# SBT5.6 (Subtilisin-like protease SBT5.6) in Arabidopsis thaliana

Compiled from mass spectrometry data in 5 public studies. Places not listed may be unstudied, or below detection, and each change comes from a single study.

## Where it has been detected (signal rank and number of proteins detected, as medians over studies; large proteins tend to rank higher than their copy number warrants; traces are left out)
* whole plant  #4100 of 10000 (1 study)
* seedling  #3800 of 5800 (1 study)

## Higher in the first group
* cold acclimation vs non-acclimated [apoplastic cell wall-associated proteins extracted with CaCl2 from rosettes of Arabidopsis thaliana accession Col-0]: 2.4× (n=4)
* imbibed (48 h) vs after-ripened seeds, monosomal fraction [seeds of Arabidopsis thaliana accession Col-0]: quantified only in Col IM mono (n=3)

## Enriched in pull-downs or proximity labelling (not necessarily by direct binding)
* AtGRP7 RNA bait pull-down vs empty beads [AtGRP7 RNA-bait pull-downs from nuclear protein extract of Arabidopsis thaliana seedlings vs empty-bead pull-downs from nuclear protein extract of Arabidopsis thaliana seedlings]: 2.9× (n=4)